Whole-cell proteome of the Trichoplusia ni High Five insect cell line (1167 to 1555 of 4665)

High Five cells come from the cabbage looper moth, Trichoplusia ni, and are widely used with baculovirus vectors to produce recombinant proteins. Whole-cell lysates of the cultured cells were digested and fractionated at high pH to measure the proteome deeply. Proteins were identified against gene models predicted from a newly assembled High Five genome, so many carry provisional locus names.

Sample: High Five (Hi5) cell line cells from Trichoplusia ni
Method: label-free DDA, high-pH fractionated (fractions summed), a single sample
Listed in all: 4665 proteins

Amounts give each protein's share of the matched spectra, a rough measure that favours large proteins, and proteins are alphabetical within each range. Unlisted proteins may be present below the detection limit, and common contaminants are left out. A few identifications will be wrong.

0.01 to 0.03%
A0A7E5VLL9 (Phosphatidylinositide phosphatase SAC2-like isoform X2); COX2 (Cytochrome c oxidase subunit 2); LOC113491632 (Exopolyphosphatase PRUNE1); LOC113491637 (Intersectin-1-like isoform X1); LOC113491694 (Pescadillo homolog); LOC113491714 (Laccase-5); LOC113491740 (Fatty acid-binding protein-like); LOC113491798 (Probable RNA-binding protein EIF1AD); LOC113491950 (Uncharacterized protein LOC113491950); LOC113491951 (Uncharacterized protein LOC113491951); LOC113491973 (E3 ubiquitin-protein ligase RBBP6 isoform X1); LOC113491975 (Eukaryotic peptide chain release factor GTP-binding subunit ERF3A isoform X1); LOC113491986 (26S proteasome non-ATPase regulatory subunit 12); LOC113492028 (testis-expressed protein 2-like); LOC113492031 (Tyrosine--tRNA ligase); LOC113492044 (RING-type E3 ubiquitin transferase); LOC113492078 (Deoxyhypusine hydroxylase); LOC113492083 (Cyclin-dependent kinase 12); LOC113492085 (Uncharacterized protein LOC113492085); LOC113492095 (Fanconi anemia group I protein homolog); LOC113492123 (Protein penguin); LOC113492130 (Zinc phosphodiesterase ELAC protein 2); LOC113492269 (4,5-DOPA dioxygenase extradiol-like); LOC113492304 (LIM domain-binding protein 2 isoform X1); LOC113492328 (Alcohol dehydrogenase); LOC113492344 (Uncharacterized protein LOC113492344); LOC113492347 (Coiled-coil domain-containing protein 186); LOC113492385 (HECT-type E3 ubiquitin transferase).
LOC113492461 (Translation initiation factor IF-2, mitochondrial); LOC113492521 (18S rRNA (pseudouridine-N1)-methyltransferase); LOC113492573 (Protein arginine N-methyltransferase); LOC113492604 (Fatty-acid amide hydrolase 2-B); LOC113492628 (Cytochrome c); LOC113492661 (Nicastrin); LOC113492713 (NAD(P) transhydrogenase, mitochondrial); LOC113492721 (ubiquitinyl hydrolase 1); LOC113492755 (RNA-binding protein 25); LOC113492789 (THO complex subunit 4C); LOC113492828 (Ribonuclease H1-like); LOC113492864 (HBS1-like protein); LOC113492902 (Fanconi anemia group D2 protein); LOC113492936 (Periodic tryptophan protein 1 homolog); LOC113492962 (Kelch domain-containing protein 4); LOC113493024 (Diamine acetyltransferase 2-like); LOC113493033 (Importin subunit alpha); LOC113493049 (Neural Wiskott-Aldrich syndrome protein-like); LOC113493066 (Uncharacterized protein LOC113493066); LOC113493124 (Uncharacterized protein LOC113493124); LOC113493178 (Carboxypeptidase); LOC113493195 (Elongation factor Ts, mitochondrial); LOC113493212 (Nuclear pore protein); LOC113493257 (Eukaryotic translation initiation factor 4E-binding protein Mextli isoform X1); LOC113493294 (Large ribosomal subunit protein uL3m); LOC113493329 (Angio-associated migratory cell protein); LOC113493464 (Neuroguidin); LOC113493479 (Large ribosomal subunit protein uL15m).
LOC113493677 (Nucleolin-like); LOC113493680 (NudC domain-containing protein 1); LOC113493696 (Ubiquitin carboxyl-terminal hydrolase MINDY); LOC113493799 (tRNA (guanine(26)-N(2))-dimethyltransferase); LOC113493801 (RNA-binding protein NOB1); LOC113493813 (Uncharacterized protein LOC113493813); LOC113493897 (Protein piccolo-like); LOC113493943 (Oxysterol-binding protein); LOC113493960 (Transcription factor 25-like isoform X1); LOC113494169 (Sister chromatid cohesion protein PDS5 homolog B-B isoform X1); LOC113494176 (NADH dehydrogenase [ubiquinone] 1 beta subcomplex subunit 9); LOC113494182 (mRNA m(6)A methyltransferase); LOC113494260 (non-specific serine/threonine protein kinase); LOC113494261 (stromal membrane-associated protein 1-like); LOC113494283 (RILP-like protein homolog isoform X1); LOC113494290 (Transmembrane protein 68 isoform X1); LOC113494295 (ornithine decarboxylase); LOC113494306 (NADH dehydrogenase [ubiquinone] 1 alpha subcomplex subunit 10, mitochondrial); LOC113494309 (RNA-binding protein pno1); LOC113494335 (Coiled-coil domain-containing protein 102A-like); LOC113494342 (E3 ubiquitin-protein ligase); LOC113494417 (Ubiquitin-conjugating enzyme E2 C); LOC113494522 (Thioredoxin-like protein 1); LOC113494532 (Serine/arginine repetitive matrix protein 2 isoform X2); LOC113494537 (Deoxynucleotidyltransferase terminal-interacting protein 2); LOC113494628 (Probable ribosome production factor 1); LOC113494683 (Uncharacterized protein LOC113494683); LOC113494687 (DNA-directed RNA polymerase III subunit RPC5).
LOC113494697 (Uncharacterized protein LOC113494697); LOC113494704 (hydroxyacylglutathione hydrolase); LOC113494722 (Adenylosuccinate lyase); LOC113494726 (Exocyst complex component); LOC113494729 (Glycerol-3-phosphate acyltransferase 1, mitochondrial-like isoform X1); LOC113494747 (Vacuolar protein sorting-associated protein 18 homolog); LOC113494772 (Shootin-1-like); LOC113494795 (NADH-ubiquinone oxidoreductase subunit 8-like); LOC113494897 (C-type lectin domain-containing protein 180-like isoform X1); LOC113494963 (Eukaryotic translation initiation factor 3 subunit G); LOC113494967 (Moesin/ezrin/radixin homolog 1); LOC113494968 (Cation-transporting ATPase); LOC113495002 (Probable U2 small nuclear ribonucleoprotein A'); LOC113495034 (Uncharacterized protein LOC113495034); LOC113495149 (Nicotinamide-nucleotide adenylyltransferase); LOC113495185 (Signal recognition particle subunit SRP72); LOC113495297 (Cell growth-regulating nucleolar protein); LOC113495325 (Rap1 GTPase-GDP dissociation stimulator 1-A); LOC113495390 (Protein Spindly); LOC113495465 (Nucleolar protein dao-5 isoform X1); LOC113495470 (Stomatin-like protein 2, mitochondrial isoform X1); LOC113495555 (alpha-1,2-Mannosidase); LOC113495569 (Purple acid phosphatase); LOC113495662 (Uncharacterized protein LOC113495662 isoform X1); LOC113495671 (Zinc finger CCCH domain-containing protein 14); LOC113495686 (Large ribosomal subunit protein bL17m); LOC113495700 (Serine/threonine-protein phosphatase 4 regulatory subunit 2-like); LOC113495715 (REST corepressor 3 isoform X1).
LOC113495775 (Tether containing UBX domain for GLUT4 isoform X1); LOC113495777 (Mitochondrial import inner membrane translocase subunit TIM44); LOC113495873 ([histone H3]-trimethyl-L-lysine(4) demethylase); LOC113496064 (Receptor expression-enhancing protein); LOC113496068 (Diphthine--ammonia ligase); LOC113496072 (Uncharacterized protein LOC113496072); LOC113496082 (Vam6/Vps39-like protein); LOC113496134 (Uncharacterized protein LOC113496134); LOC113496194 (Proton-coupled amino acid transporter-like protein CG1139 isoform X1); LOC113496197 (Uncharacterized protein LOC113496197); LOC113496363 (Conserved oligomeric Golgi complex subunit 3); LOC113496371 (Prolyl endopeptidase); LOC113496378 (Splicing factor 45); LOC113496472 (Uncharacterized protein LOC113496472); LOC113496507 (Cartilage-associated protein-like); LOC113496571 (Uncharacterized protein LOC113496571); LOC113496589 (Ras-related protein Rab-18A); LOC113496628 (Methyltransferase-like 26 isoform X1); LOC113496636 (Acyl-coenzyme A oxidase); LOC113496665 (2-(3-amino-3-carboxypropyl)histidine synthase subunit 2); LOC113496731 (Uncharacterized protein LOC113496731); LOC113496756 (ATP-dependent RNA helicase); LOC113496812 (Uncharacterized protein LOC113496812); LOC113496860 (Thioredoxin domain-containing protein 5 homolog); LOC113496933 (SHC-transforming protein 1); LOC113496964 (Oxysterol-binding protein 1 isoform X1); LOC113496986 (Uncharacterized protein LOC113496986 isoform X1); LOC113497018 (Ras-related GTP-binding protein C-like).
LOC113497144 (mitogen-activated protein kinase kinase kinase); LOC113497153 (Endoplasmic reticulum lectin 1); LOC113497178 (Ubiquitin thioesterase); LOC113497192 (Glyoxylate reductase/hydroxypyruvate reductase); LOC113497203 (Mitochondrial import receptor subunit TOM70); LOC113497207 (Protein sly1 homolog); LOC113497220 (Protein YIPF); LOC113497226 (Mitochondrial 2-oxoglutarate/malate carrier protein); LOC113497233 (ATP-binding cassette sub-family G member 4 isoform X1); LOC113497239 (U3 small nucleolar RNA-associated protein 6 homolog); LOC113497282 (UBX domain-containing protein 1); LOC113497288 (Rho guanine nucleotide exchange factor 1-like isoform X1); LOC113497302 (Sepiapterin reductase); LOC113497343 (Protein ELYS isoform X1); LOC113497518 (Transcription factor p65-like); LOC113497545 (Uncharacterized protein LOC113497545); LOC113497556 (Immunoglobulin superfamily containing leucine-rich repeat protein); LOC113497557 (Interaptin-like); LOC113497567 (Trimethylguanosine synthase); LOC113497612 (Large ribosomal subunit protein uL4m); LOC113497643 (Breast cancer type 1 susceptibility protein-like isoform X1); LOC113497709 (Transportin-3); LOC113497712 (N(6)-L-threonylcarbamoyladenine synthase); LOC113497721 (tRNA (guanosine(18)-2'-O)-methyltransferase TARBP1); LOC113497732 (xanthine dehydrogenase); LOC113497739 (Mini-chromosome maintenance complex-binding protein); LOC113497782 (Nucleolar MIF4G domain-containing protein 1 homolog); LOC113497813 (Reticulon-like protein).
LOC113497865 (Ribosomal RNA-processing protein 7 homolog A); LOC113497936 (carbonyl reductase (NADPH)); LOC113498050 (Translocon-associated protein subunit alpha); LOC113498052 (ER membrane protein complex subunit 8/9 homolog); LOC113498103 (Collagen alpha-1(I) chain-like isoform X1); LOC113498215 (Large ribosomal subunit protein eL18); LOC113498372 (protein O-GlcNAc transferase); LOC113498436 (Uncharacterized protein LOC113498436 isoform X1); LOC113498440 (Facilitated trehalose transporter Tret1-like); LOC113498479 (Synaptosomal-associated protein); LOC113498486 (non-specific serine/threonine protein kinase); LOC113498538 (protein-tyrosine-phosphatase); LOC113498542 (Glucocorticoid-induced transcript 1 protein-like); LOC113498556 (WD repeat-containing protein 75); LOC113498579 (Protein suppressor of sable isoform X1); LOC113498601 (Beta-hexosaminidase); LOC113498922 (Transforming acidic coiled-coil-containing protein 2-like); LOC113498996 (carnitine O-palmitoyltransferase); LOC113499000 (26S proteasome non-ATPase regulatory subunit 2); LOC113499022 (Clustered mitochondria protein homolog); LOC113499034 (Pyridoxal kinase); LOC113499144 (UBX domain-containing protein 6 isoform X1); LOC113499150 (Septin-interacting protein 1 isoform X1); LOC113499212 (RNA-binding protein 5-like); LOC113499235 (Structural maintenance of chromosomes protein 5); LOC113499249 (Cleavage and polyadenylation specificity factor subunit 1); LOC113499285 (General transcription factor IIH subunit 1); LOC113499331 (SAFB-like transcription modulator isoform X1).
LOC113499468 (Eukaryotic translation initiation factor 4E-binding protein 3); LOC113499809 (DnaJ homolog l(2)tid, mitochondrial); LOC113499818 (Uncharacterized protein LOC113499818); LOC113499851 (Steroidogenic acute regulatory protein-like); LOC113499859 (Electron transfer flavoprotein-ubiquinone oxidoreductase); LOC113499881 (UHRF1-binding protein 1-like isoform X1); LOC113499885 (Ankyrin repeat and LEM domain-containing protein 2-like); LOC113499888 (WD repeat-containing protein 18); LOC113500020 (Probable nucleoporin Nup58 isoform X1); LOC113500021 (Aldose 1-epimerase); LOC113500058 (Ras-related protein Rab-39B); LOC113500158 (unspecific monooxygenase); LOC113500185 (protein-tyrosine-phosphatase); LOC113500220 (N-alpha-acetyltransferase 16, NatA auxiliary subunit-like); LOC113500247 (uS12 prolyl 3-hydroxylase); LOC113500277 (tRNA (34-2'-O)-methyltransferase regulator WDR6); LOC113500325 (Replication factor C subunit 2); LOC113500439 (Methyltransferase C9orf114); LOC113500441 (Ribulose-phosphate 3-epimerase); LOC113500490 (DnaJ homolog subfamily A member 1); LOC113500580 (RNA helicase); LOC113500626 (Methylthioribose-1-phosphate isomerase); LOC113500662 (26S proteasome non-ATPase regulatory subunit 5); LOC113500666 (tRNA (Guanine-N(7)-)-methyltransferase non-catalytic subunit wuho); LOC113500711 (Uncharacterized protein LOC113500711); LOC113500763 (MICOS complex subunit MIC13); LOC113500838 (Tubulin-specific chaperone D); LOC113500970 (Protein transport protein Sec61 subunit beta).
LOC113501091 (tRNA-dihydrouridine(20) synthase); LOC113501128 (Myocardin-related transcription factor B isoform X1); LOC113501202 (Anamorsin homolog); LOC113501228 (U3 small nucleolar RNA-associated protein 4 homolog); LOC113501233 (Very long-chain fatty acid transport protein); LOC113501336 (methyltransferase-like protein 13); LOC113501346 (DNA ligase 1 isoform X1); LOC113501347 (General transcription and DNA repair factor IIH helicase/translocase subunit XPB); LOC113501444 (Nucleolar GTP-binding protein 2); LOC113501469 (Epoxide hydrolase); LOC113501474 (Tetratricopeptide repeat protein 14 homolog isoform X1); LOC113501482 (Fibronectin type-III domain-containing protein 3a isoform X1); LOC113501483 (RNA methyltransferase); LOC113501490 (Prohibitin); LOC113501552 (Venom dipeptidyl peptidase 4); LOC113501644 (SH3 and multiple ankyrin repeat domains protein 3); LOC113501673 (Synapse-associated protein of 47 kDa isoform X1); LOC113501675 (nicotinamidase); LOC113501703 (Pseudouridylate synthase 1 homolog); LOC113501724 (Glutathione S-transferase theta-1-like); LOC113501730 (Acireductone dioxygenase); LOC113501742 (Lamin-C-like); LOC113501747 (Uncharacterized protein LOC113501747); LOC113501797 (glucose-6-phosphate 1-epimerase); LOC113501798 (Adenylate kinase isoenzyme 6 homolog); LOC113501838 (Tyrosine-protein kinase receptor); LOC113501864 (Eukaryotic translation initiation factor 6); LOC113501866 (Exportin-5).
LOC113502006 (Cytochrome b-c1 complex subunit 7); LOC113502027 (Arrestin red cell isoform X1); LOC113502049 (Large ribosomal subunit protein mL45); LOC113502142 (DNA-directed RNA polymerase III subunit RPC4 isoform X1); LOC113502164 (cystathionine gamma-lyase); LOC113502179 (Structural maintenance of chromosomes protein); LOC113502200 (Transcriptional coactivator YAP1-like isoform X1); LOC113502208 (small monomeric GTPase); LOC113502290 (Uncharacterized protein LOC113502290 isoform X1); LOC113502366 (RNA polymerase II-associated protein 3); LOC113502389 (Coatomer subunit gamma); LOC113502417 (Ubiquitin-fold modifier-conjugating enzyme 1); LOC113502516 (Translation initiation factor eIF2B subunit gamma); LOC113502526 (Calcium homeostasis endoplasmic reticulum protein-like isoform X1); LOC113502553 (Fasciclin-3 isoform X1); LOC113502576 (Large ribosomal subunit protein uL29m); LOC113502616 (U6 snRNA-associated Sm-like protein LSm2); LOC113502735 (27 kDa hemolymph protein-like); LOC113502760 (Homer protein homolog 2 isoform X1); LOC113502828 (non-specific serine/threonine protein kinase); LOC113502831 (Protein NipSnap); LOC113502871 (RNA polymerase II transcriptional coactivator-like); LOC113502954 (FAS-associated factor 1 isoform X1); LOC113502966 (Protein ABHD18); LOC113503014 (Apolipoprotein D); LOC113503039 (non-specific serine/threonine protein kinase); LOC113503053 (Actin-related protein 2/3 complex subunit 3); LOC113503061 (Eukaryotic translation initiation factor 3 subunit C).
LOC113503083 (Homeobox protein cut-like); LOC113503097 (E2 ubiquitin-conjugating enzyme); LOC113503098 (SWI/SNF-related matrix-associated actin-dependent regulator of chromatin subfamily B member 1-A isoform X1); LOC113503107 (6-phosphogluconolactonase); LOC113503173 (asparaginase); LOC113503193 (1-acylglycerol-3-phosphate O-acyltransferase ABHD5); LOC113503211 (Protein D3-like); LOC113503213 (Proline dehydrogenase); LOC113503510 (Bumetanide-sensitive sodium-(Potassium)-chloride cotransporter); LOC113503511 (Arrestin domain-containing protein 17-like isoform X1); LOC113503517 (U3 small nucleolar RNA-associated protein 15 homolog); LOC113503520 (Uncharacterized protein LOC113503520); LOC113503587 (Cyclin-dependent kinase 7); LOC113503615 (Nuclear cap-binding protein subunit 1); LOC113503674 (General vesicular transport factor p115); LOC113503701 (Fatty-acid amide hydrolase 2 isoform X1); LOC113503941 (Uncharacterized protein LOC113503941); LOC113504084 (Isochorismatase domain-containing protein 1-like isoform X1); LOC113504100 (Uncharacterized protein LOC113504100 isoform X1); LOC113504177 (Hemolin); LOC113504324 (CCR4-NOT transcription complex subunit 1); LOC113504330 (Dymeclin); LOC113504423 (NIF3-like protein 1); LOC113504452 (ARF GTPase-activating protein GIT2); LOC113504454 (Dolichyl-diphosphooligosaccharide--protein glycosyltransferase 48 kDa subunit); LOC113504502 (Cerebellar degeneration-related protein 2-like isoform X1); LOC113504533 (RING-type E3 ubiquitin transferase); LOC113504562 (Cytochrome P450 306a1).
LOC113504568 (thioredoxin-disulfide reductase (NADPH)); LOC113504594 (Chromodomain-helicase-DNA-binding protein Mi-2 homolog isoform X1); LOC113504602 (cyclin-dependent kinase); LOC113504650 (Large ribosomal subunit protein uL16m); LOC113504662 (RNA binding protein fox-1 homolog 3); LOC113504679 (Vacuolar protein sorting-associated protein 13D); LOC113504790 (Phosphatidylglycerophosphatase and protein-tyrosine phosphatase 1); LOC113504792 (DNA-directed RNA polymerase subunit); LOC113504842 (RNA polymerase II subunit A C-terminal domain phosphatase); LOC113504862 (AT-rich interactive domain-containing protein 4A isoform X1); LOC113504868 (Large ribosomal subunit protein bL9m); LOC113504918 (Alanine--tRNA ligase); LOC113504921 (Protein CLP1 homolog); LOC113504935 (Small ribosomal subunit protein uS5m); LOC113504945 (Atlastin-like); LOC113505019 (DNA polymerase epsilon catalytic subunit); LOC113505026 (Electron transfer flavoprotein subunit beta); LOC113505136 (Coatomer subunit delta); LOC113505143 (hydroxymethylbilane synthase); LOC113505171 (E3 SUMO-protein ligase PIAS2 isoform X1); LOC113505199 (Uncharacterized protein LOC113505199 isoform X1); LOC113505248 (Bis(5'-nucleosyl)-tetraphosphatase [asymmetrical]); LOC113505287 (CD109 antigen); LOC113505476 (Uncharacterized protein LOC113505476); LOC113505489 (DnaJ homolog subfamily C member 13 isoform X1); LOC113505491 (Dynamin-like GTPase OPA1, mitochondrial); LOC113505582 (Acyl-CoA dehydrogenase family member 9, mitochondrial); LOC113505608 (Neural/ectodermal development factor IMP-L2-like).
LOC113505627 (Telomere-associated protein RIF1); LOC113505770 (Fibroblast growth factor receptor substrate 2); LOC113505779 (Delta-1-pyrroline-5-carboxylate synthase-like); LOC113505792 (Uncharacterized protein LOC113505792); LOC113505806 (heterogeneous nuclear ribonucleoprotein A1, A2/B1 homolog); LOC113505821 (Nuclear pore complex protein); LOC113505933 (Protein FRG1 homolog); LOC113505955 (Leucine-rich repeat protein soc-2 homolog); LOC113506029 (tRNA-dihydrouridine(16/17) synthase); LOC113506096 (Polymerase delta-interacting protein 3-like); LOC113506159 (Protein AATF); LOC113506161 (Rab GDP dissociation inhibitor); LOC113506174 (Malectin-B); LOC113506311 (Kinase D-interacting substrate of 220 kDa B isoform X1); LOC113506349 (Uncharacterized protein LOC113506349); LOC113506463 (5'-nucleotidase domain-containing protein 3-like); LOC113506608 (Gamma-soluble NSF attachment protein); LOC113506638 (Protein RCC2 homolog); LOC113506665 (Bifunctional glutamate/proline--tRNA ligase-like); LOC113506681 (Paxillin isoform X2); LOC113506806 (Nucleolin-like); LOC113507019 (Tetratricopeptide repeat protein 37); LOC113507110 (tRNA (guanine(37)-N1)-methyltransferase); LOC113507187 (Membrane-associated progesterone receptor component 1); LOC113507217 (protein O-GlcNAcase); LOC113507218 (Negative elongation factor A); LOC113507516 (Venom dipeptidyl peptidase 4); LOC113507617 (Uncharacterized protein LOC113507617).
LOC113507623 (Serine/threonine-protein kinase TOR); LOC113507642 (Erlin-2-like); LOC113507826 (Phosducin-like protein); LOC113507915 (WD repeat-containing protein 74-like); LOC113508020 (39S ribosomal protein L28, mitochondrial); LOC113508080 (Tuberin); LOC113508214 (NADH dehydrogenase [ubiquinone] 1 alpha subcomplex subunit 9, mitochondrial); LOC113508290 (Uncharacterized protein LOC113508290 isoform X1); LOC113508315 (Uncharacterized protein LOC113508315); LOC113508425 (Transient receptor potential cation channel subfamily A member 1 isoform X1); LOC113508427 (Single-stranded DNA-binding protein, mitochondrial); LOC113508447 (Vacuolar protein-sorting-associated protein 36); LOC113508567 (Large ribosomal subunit protein eL21); LOC113508610 (Disco-interacting protein 2 isoform X1); LOC113508765 (Peptidyl-prolyl cis-trans isomerase); LOC113508802 (Large ribosomal subunit protein mL50); LOC113508807 (Brahma-associated protein of 60 kDa isoform X1); LOC113508822 (Beta-1,3-glucosyltransferase isoform X2); LOC113508823 (Aurora kinase); LOC113508902 (Guanine nucleotide-binding protein-like 1); LOC113508940 (Protein-lysine N-methyltransferase LOC113508940); LOC113508941 (Protein anon-37Cs-like isoform X1); LOC113508954 (Protein MEMO1); LOC113508995 (Histone chaperone asf1); LOC113509019 (peptidylprolyl isomerase).